**Homo sapiens Disintegrin and metalloproteinase domain-containing protein 33 (ADAM33) [Q9BZ11]**

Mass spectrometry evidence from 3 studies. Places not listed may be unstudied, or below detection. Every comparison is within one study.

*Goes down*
  iPSC 201B7 vs parental dermal fibroblasts — human induced pluripotent stem cells 201B7 vs human dermal fibroblasts HDF1388 in culture — quantified only in Fibroblasts (n=3)
  reconditioning with whole blood vs decellularized — tissue-engineered human veins — 1.3× (n=15)

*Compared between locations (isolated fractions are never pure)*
  nuclear vs cytoplasmic fraction, mock-infected — Homo sapiens foreskin fibroblasts — 41× higher (n=3)